== UTP4 – U3 small nucleolar RNA-associated protein 4 homolog isoform 1, Sus scrofa ==

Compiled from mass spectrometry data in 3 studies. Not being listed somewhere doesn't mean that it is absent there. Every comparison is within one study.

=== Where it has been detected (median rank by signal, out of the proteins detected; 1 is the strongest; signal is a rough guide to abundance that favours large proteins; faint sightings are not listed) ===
* lung [#760 of 6100 (1 study)]
* pancreatic ductal organoids [#3600 of 8300 (1 study)]
* anterior pituitary cells [#3700 of 6400 (1 study)]